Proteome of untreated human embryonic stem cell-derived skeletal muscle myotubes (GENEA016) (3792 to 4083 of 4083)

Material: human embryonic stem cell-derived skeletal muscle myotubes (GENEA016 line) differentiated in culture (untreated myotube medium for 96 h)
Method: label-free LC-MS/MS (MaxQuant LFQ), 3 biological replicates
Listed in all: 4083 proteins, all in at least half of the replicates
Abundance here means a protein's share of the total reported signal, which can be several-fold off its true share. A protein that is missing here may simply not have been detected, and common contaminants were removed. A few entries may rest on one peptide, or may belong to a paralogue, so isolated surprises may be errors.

Gene	Name	Amount (ppm)
CSNK2A2	Casein kinase II subunit alpha'	6.2
TAX1BP1	Tax1-binding protein 1	6.2
ISOC1	Isochorismatase domain-containing protein 1	6.2
RBM45	RNA-binding protein 45	6.2
DDX51	ATP-dependent RNA helicase DDX51	6.1
CBL	E3 ubiquitin-protein ligase CBL	6.1
NRCAM	Neuronal cell adhesion molecule	6.1
LUC7L3	Luc7-like protein 3	6.1
HELZ	Probable helicase with zinc finger domain	6.1
MYCBP2	E3 ubiquitin-protein ligase MYCBP2	6.1
SPNS1	Protein spinster homolog 1	6.1
RIOK2	Serine/threonine-protein kinase RIO2	6.1
MAPK8IP3	C-Jun-amino-terminal kinase-interacting protein 3	6.1
SPOUT1	28S rRNA (uridine-N(3))-methyltransferase	6.1
SETDB1	Histone-lysine N-methyltransferase SETDB1	6.1
CIAO2B	Cytosolic iron-sulfur assembly component 2B	6
CDC37L1	Hsp90 co-chaperone Cdc37-like 1	6
PTPN12	Tyrosine-protein phosphatase non-receptor type 12	6
URGCP	Up-regulator of cell proliferation	6
NDC1	Nucleoporin NDC1	6
MRPL45	Large ribosomal subunit protein mL45	6
KIN	DNA/RNA-binding protein KIN17	6
SCYL3	Protein-associating with the carboxyl-terminal domain of ezrin	6
MAP1LC3C	Microtubule-associated protein 1 light chain 3 gamma	6
PLCB3	1-phosphatidylinositol 4,5-bisphosphate phosphodiesterase beta-3	6
C2CD5	C2 domain-containing protein 5	6
CRTC2	CREB-regulated transcription coactivator 2	6
ITM2C	Integral membrane protein 2C	6
GTF2H1	General transcription factor IIH subunit 1	5.9
DEGS1	Sphingolipid delta(4)-desaturase DES1	5.9
STAG2/STAG3	Cohesin subunit SA-2	5.9
POLR1B	DNA-directed RNA polymerase I subunit RPA2	5.9
RAF1/BRAF	RAF proto-oncogene serine/threonine-protein kinase	5.9
RNF20	E3 ubiquitin-protein ligase BRE1A	5.9
IRF2BP1	Interferon regulatory factor 2-binding protein 1	5.9
THOC5	THO complex subunit 5	5.9
NCOR2	Nuclear receptor corepressor 2	5.9
TEAD1	Transcriptional enhancer factor TEF-1	5.9
MECR	Enoyl-[acyl-carrier-protein] reductase, mitochondrial	5.9
TSC1	Hamartin	5.8
SRBD1	S1 RNA-binding domain-containing protein 1	5.8
ATP8A1	Phospholipid-transporting ATPase IA	5.8
ARMC10	Armadillo repeat-containing protein 10	5.8
NEIL2	Endonuclease 8-like 2	5.8
CCND3	G1/S-specific cyclin-D3	5.8
TGFBRAP1	Transforming growth factor-beta receptor-associated protein 1	5.7
EEPD1	Endonuclease/exonuclease/phosphatase family domain-containing protein 1	5.7
SNX15	Sorting nexin-15	5.7
INPP5F	Phosphatidylinositide phosphatase SAC2	5.7
CDK2	Cyclin-dependent kinase 2	5.6
MORC2	ATPase MORC2	5.6
ITGA1	Integrin alpha-1	5.6
NCAPH	Condensin complex subunit 2	5.6
WDR7	WD repeat-containing protein 7	5.6
CHSY1	Chondroitin sulfate synthase 1	5.6
PUM2	Pumilio homolog 2	5.6
NOTCH1	Neurogenic locus notch homolog protein 1	5.6
SYNJ2	Synaptojanin-2	5.6
TTI1	TELO2-interacting protein 1 homolog	5.6
DPCD	Protein DPCD	5.5
UBAC2	Ubiquitin-associated domain-containing protein 2	5.5
ELOVL5/ELOVL2	Very long chain fatty acid elongase 5	5.5
PTCD1	Pentatricopeptide repeat-containing protein 1, mitochondrial	5.5
IGDCC4	Immunoglobulin superfamily DCC subclass member 4	5.4
NDFIP1	NEDD4 family-interacting protein 1	5.4
DIMT1	Dimethyladenosine transferase	5.4
AP4B1	AP-4 complex subunit beta-1	5.4
ABHD17B	Alpha/beta hydrolase domain-containing protein 17B	5.4
POLD3	DNA polymerase delta subunit 3	5.4
DDX10	Probable ATP-dependent RNA helicase DDX10	5.4
PHF3	PHD finger protein 3	5.4
RPAP3	RNA polymerase II-associated protein 3	5.4
C1GALT1C1	C1GALT1-specific chaperone 1	5.4
STK11IP	Serine/threonine-protein kinase 11-interacting protein	5.4
PFKFB4	6-phosphofructo-2-kinase/fructose-2,6-bisphosphatase 4	5.4
TRMT1L	tRNA (guanine(27)-N(2))-dimethyltransferase	5.4
TRIM54/TRIM63	Tripartite motif-containing protein 54	5.3
IFNGR1	Interferon gamma receptor 1	5.3
AKAP8	A-kinase anchor protein 8	5.3
FLRT2	Leucine-rich repeat transmembrane protein FLRT2	5.3
TIMM10B	Mitochondrial import inner membrane translocase subunit Tim10 B	5.3
CEP250	Centrosome-associated protein CEP250	5.3
ITPR2	Inositol 1,4,5-trisphosphate-gated calcium channel ITPR2	5.3
COL19A1	Collagen alpha-1(XIX) chain	5.3
SLC25A46	Mitochondrial outer membrane protein SLC25A46	5.2
TRIM33	E3 ubiquitin-protein ligase TRIM33	5.2
GTF2H4	General transcription factor IIH subunit 4	5.2
KPTN	KICSTOR complex protein kaptin	5.2
SPTLC2	Serine palmitoyltransferase 2	5.2
SLC25A51/SLC25A52	Mitochondrial nicotinamide adenine dinucleotide transporter SLC25A51	5.2
BRD1	Bromodomain-containing protein 1	5.2
SMG5	Nonsense-mediated mRNA decay factor SMG5	5.2
AKAP10	A-kinase anchor protein 10, mitochondrial	5.2
SERPINB7	Serpin B7	5.2
KDM1B	Lysine-specific histone demethylase 2	5.1
GTF2E1	General transcription factor IIE subunit 1	5.1
CHM	Rab proteins geranylgeranyltransferase component A 1	5.1
CPTP	Ceramide-1-phosphate transfer protein	5.1
RTKN	Rhotekin	5.1
BAZ1A	Bromodomain adjacent to zinc finger domain protein 1A	5.1
CHORDC1	Cysteine and histidine-rich domain-containing protein 1	5.1
RASA2	Ras GTPase-activating protein 2	5
MIEF1	Mitochondrial ribosome and complex I assembly factor AltMIEF1	5
PTPN21	Tyrosine-protein phosphatase non-receptor type 21	5
RAB11FIP1	Rab11 family-interacting protein 1	5
LUZP1	Leucine zipper protein 1	5
SYNE2	Nesprin-2	5
ATRX	Transcriptional regulator ATRX	5
MAN1A2	Mannosyl-oligosaccharide 1,2-alpha-mannosidase IB	5
ITSN1	Intersectin-1	5
CDYL/CDY1	Chromodomain Y-like protein	5
ABHD4	(Lyso)-N-acylphosphatidylethanolamine lipase	4.9
GGCX	Vitamin K-dependent gamma-carboxylase	4.9
MYH14	Myosin-14	4.9
RTF2	Replication termination factor 2	4.9
CAPN3	Calpain-3	4.9
CCNL1	Cyclin-L1	4.9
HERC1	Probable E3 ubiquitin-protein ligase HERC1	4.9
NRBP2	Nuclear receptor-binding protein 2	4.8
GTF3C3	General transcription factor 3C polypeptide 3	4.8
WASL	Actin nucleation-promoting factor WASL	4.8
FARP2	FERM, ARHGEF and pleckstrin domain-containing protein 2	4.8
MAP2K7	Dual specificity mitogen-activated protein kinase kinase 7	4.8
RAB3IL1	Guanine nucleotide exchange factor for Rab-3A	4.8
VRK2	Serine/threonine-protein kinase VRK2	4.8
SGPL1	Sphingosine-1-phosphate lyase 1	4.8
RHOBTB3	Rho-related BTB domain-containing protein 3	4.8
PLAT	Tissue-type plasminogen activator	4.8
CIP2A	Protein CIP2A	4.7
ZNF574	Zinc finger protein 574	4.7
DPYSL4	Dihydropyrimidinase-related protein 4	4.7
TRIM56	E3 ubiquitin-protein ligase TRIM56	4.7
MORF4L1	Mortality factor 4-like protein 1	4.7
MRM3	rRNA methyltransferase 3, mitochondrial	4.6
ABRACL	Costars family protein ABRACL	4.6
VIRMA	Protein virilizer homolog	4.6
ABCB8	Mitochondrial potassium channel ATP-binding subunit	4.6
RPUSD4	Pseudouridylate synthase RPUSD4, mitochondrial	4.6
LPCAT4	Lysophospholipid acyltransferase LPCAT4	4.6
ZNF460	Zinc finger protein 460	4.5
EPHA2/EPHA6/EPHB1/…	Ephrin type-A receptor 2	4.5
SYNRG	Synergin gamma	4.5
PHACTR4	Phosphatase and actin regulator 4	4.5
ARL6	ADP-ribosylation factor-like protein 6	4.5
DMXL1	DmX-like protein 1	4.5
FAM20A	Pseudokinase FAM20A	4.4
ANKRD50	Ankyrin repeat domain-containing protein 50	4.4
COQ8B	Atypical kinase COQ8B, mitochondrial	4.4
NDUFB6	NADH dehydrogenase [ubiquinone] 1 beta subcomplex subunit 6	4.4
ZNFX1	NFX1-type zinc finger-containing protein 1	4.4
ZFP91	E3 ubiquitin-protein ligase ZFP91	4.4
RBM5	RNA-binding protein 5	4.4
EYA4	Protein phosphatase EYA4	4.4
POLRMT	DNA-directed RNA polymerase, mitochondrial	4.4
USF2/USF1	Upstream stimulatory factor 2	4.3
CLP1	Polyribonucleotide 5'-hydroxyl-kinase Clp1	4.3
NLE1	Notchless protein homolog 1	4.3
DTX2	Probable E3 ubiquitin-protein ligase DTX2	4.3
RBM27	RNA-binding protein 27	4.3
ABT1	Activator of basal transcription 1	4.2
ORC3	Origin recognition complex subunit 3	4.2
FKBP8	Peptidyl-prolyl cis-trans isomerase FKBP8	4.2
STX18	Syntaxin-18	4.2
NUDT6	Nucleoside diphosphate-linked moiety X motif 6	4.2
MPHOSPH6	M-phase phosphoprotein 6	4.2
DSTYK	Dual serine/threonine and tyrosine protein kinase	4.2
WNK1	Serine/threonine-protein kinase WNK1	4.2
MKRN2	E3 ubiquitin-protein ligase makorin-2	4.1
ARHGAP23	Rho GTPase-activating protein 23	4.1
SLC66A3	Solute carrier family 66 member 3	4.1
SASH1	SAM and SH3 domain-containing protein 1	4.1
NRAP	Nebulin-related-anchoring protein	4.1
DHX8	ATP-dependent RNA helicase DHX8	4.1
LDLR	Low-density lipoprotein receptor	4.1
AKT3	RAC-gamma serine/threonine-protein kinase	4.1
HAUS5	HAUS augmin-like complex subunit 5	4.1
RNGTT	mRNA-capping enzyme	4.1
CDK1	Cyclin-dependent kinase 1	4.1
MTHFD2	Bifunctional methylenetetrahydrofolate dehydrogenase/cyclohydrolase, mitochondrial	4.1
TDRKH	Tudor and KH domain-containing protein	4
CCDC97	Coiled-coil domain-containing protein 97	4
POLR3E	DNA-directed RNA polymerase III subunit RPC5	4
IPO13	Importin-13	4
ATP13A3	Polyamine-transporting ATPase 13A3	4
PTPRF/PTPRD	Receptor-type tyrosine-protein phosphatase F	4
LIMK2/PPP1R14B	LIM domain kinase 2	4
STX17	Syntaxin-17	3.9
NOA1	Nitric oxide-associated protein 1	3.9
TMF1	TATA element modulatory factor	3.9
GLE1	mRNA export factor GLE1	3.9
PLXNC1	Plexin-C1	3.9
RBPJ	Recombining binding protein suppressor of hairless	3.9
SEMA3C	Semaphorin-3C	3.9
IVNS1ABP	Influenza virus NS1A-binding protein	3.9
ANGPTL4	Angiopoietin-related protein 4	3.8
PAN2	PAN2-PAN3 deadenylation complex catalytic subunit PAN2	3.8
SETMAR	Histone-lysine N-methyltransferase SETMAR	3.8
NTPCR	Cancer-related nucleoside-triphosphatase	3.8
AATF	Protein AATF	3.8
CMTR2	Cap-specific mRNA (nucleoside-2'-O-)-methyltransferase 2	3.7
PI4K2B	Phosphatidylinositol 4-kinase type 2-beta	3.7
HSPA2	Heat shock-related 70 kDa protein 2	3.7
FER1L6	Fer-1-like protein 6	3.7
DOCK9	Dedicator of cytokinesis protein 9	3.7
USP40	Ubiquitin carboxyl-terminal hydrolase 40	3.6
SLC5A3	Sodium/myo-inositol cotransporter	3.6
UTP25	U3 small nucleolar RNA-associated protein 25 homolog	3.6
ATP9A	Probable phospholipid-transporting ATPase IIA	3.6
PHAX	Phosphorylated adapter RNA export protein	3.6
TAF9/TAF9B	Transcription initiation factor TFIID subunit 9	3.6
GPAT4	Glycerol-3-phosphate acyltransferase 4	3.6
UTP6	U3 small nucleolar RNA-associated protein 6 homolog	3.5
TGFBR2	TGF-beta receptor type-2	3.5
EDRF1	Erythroid differentiation-related factor 1	3.5
CDKN1C	Cyclin-dependent kinase inhibitor 1C	3.5
TMEM41A	Transmembrane protein 41A	3.5
LRRC8A	Volume-regulated anion channel subunit LRRC8A	3.5
NKTR	NK-tumor recognition protein	3.5
INTS2	Integrator complex subunit 2	3.4
R3HCC1L	Coiled-coil domain-containing protein R3HCC1L	3.4
PISD	Phosphatidylserine decarboxylase proenzyme, mitochondrial	3.3
MDC1	Mediator of DNA damage checkpoint protein 1	3.3
CNOT4	CCR4-NOT transcription complex subunit 4	3.3
MAU2	MAU2 chromatid cohesion factor homolog	3.3
RNF149	E3 ubiquitin-protein ligase RNF149	3.3
MORC3	MORC family CW-type zinc finger protein 3	3.2
TOP3A/TOP3B	DNA topoisomerase 3-alpha	3.2
ANKZF1	tRNA endonuclease ANKZF1	3.2
TLK1/TLK2	Serine/threonine-protein kinase tousled-like 1	3.2
NVL	Nuclear valosin-containing protein-like	3.2
DAAM2	Disheveled-associated activator of morphogenesis 2	3.2
CRYBG1	Beta/gamma crystallin domain-containing protein 1	3.1
TM7SF2	Delta(14)-sterol reductase TM7SF2	3.1
C11orf98	Uncharacterized protein C11orf98	3.1
ABHD5	1-acylglycerol-3-phosphate O-acyltransferase ABHD5	3.1
WDHD1	WD repeat and HMG-box DNA-binding protein 1	3.1
HSPBAP1	HSPB1-associated protein 1	3
GAN	Gigaxonin	3
MTA3	Metastasis-associated protein MTA3	3
TMEM209	Transmembrane protein 209	2.9
IBTK	Inhibitor of Bruton tyrosine kinase	2.9
DDX49	Probable ATP-dependent RNA helicase DDX49	2.9
NCOA4	Nuclear receptor coactivator 4	2.9
POLR3B	DNA-directed RNA polymerase III subunit RPC2	2.9
PMS1	PMS1 protein homolog 1	2.9
PHIP	PH-interacting protein	2.9
YEATS2	YEATS domain-containing protein 2	2.9
PTPN2	Tyrosine-protein phosphatase non-receptor type 2	2.9
RIF1	Telomere-associated protein RIF1	2.9
TRIM38	E3 ubiquitin-protein ligase TRIM38	2.9
PRR5	Proline-rich protein 5	2.9
TDP1	Tyrosyl-DNA phosphodiesterase 1	2.8
STAT5B	Signal transducer and activator of transcription 5B	2.8
KLHL13/KLHL9	Kelch-like protein 13	2.7
MYO1D	Unconventional myosin-Id	2.7
ABCB6	ATP-binding cassette sub-family B member 6	2.7
ZNF316	Zinc finger protein 316	2.7
OSBPL2	Oxysterol-binding protein-related protein 2	2.7
KDM5B	Lysine-specific demethylase 5B	2.7
F8A1	40-kDa huntingtin-associated protein	2.7
TRMT11	tRNA (guanine(10)-N(2))-methyltransferase TRMT11	2.7
SIK3	Serine/threonine-protein kinase SIK3	2.7
MTFP1	Mitochondrial fission process protein 1	2.7
CENPV	Centromere protein V	2.6
MAGI1/MAGI3	Membrane-associated guanylate kinase, WW and PDZ domain-containing protein 1	2.6
DCBLD2	Discoidin, CUB and LCCL domain-containing protein 2	2.5
CHD1	Chromodomain-helicase-DNA-binding protein 1	2.5
SSNA1	Microtubule nucleation factor SSNA1	2.5
RWDD1	RWD domain-containing protein 1	2.4
SELENOO	Protein adenylyltransferase SelO, mitochondrial	2.4
ZMYM2	Zinc finger MYM-type protein 2	2.3
DHX34	Probable ATP-dependent RNA helicase DHX34	2.3
DAPK1	Death-associated protein kinase 1	2.2
CYFIP2	Cytoplasmic FMR1-interacting protein 2	2.2
SETX	Probable helicase senataxin	2.1
PYGO2	Pygopus homolog 2	2.1
POLA1	DNA polymerase alpha catalytic subunit	2
ORC5	Origin recognition complex subunit 5	2
MTO1	5-taurinomethyluridine-[tRNA] synthase subunit MTO1, mitochondrial	2
DDX55	ATP-dependent RNA helicase DDX55	2
INTS15	Integrator complex subunit 15	2
AGTPBP1	Cytosolic carboxypeptidase 1	2
TRIM24	Transcription intermediary factor 1-alpha	1.9
UCHL3	Ubiquitin carboxyl-terminal hydrolase isozyme L3	1.8
PTPMT1	Phosphatidylglycerophosphatase and protein-tyrosine phosphatase 1	1.8
SAC3D1	SAC3 domain-containing protein 1	1.8
TTC39C	Tetratricopeptide repeat protein 39C	1.4
PTBP2	Polypyrimidine tract-binding protein 2	1.4
TNFRSF21	Tumor necrosis factor receptor superfamily member 21	1.2
PDLIM1	PDZ and LIM domain protein 1	1
NUS1	Dehydrodolichyl diphosphate synthase complex subunit NUS1	0.99
ARID3B	AT-rich interactive domain-containing protein 3B	0.78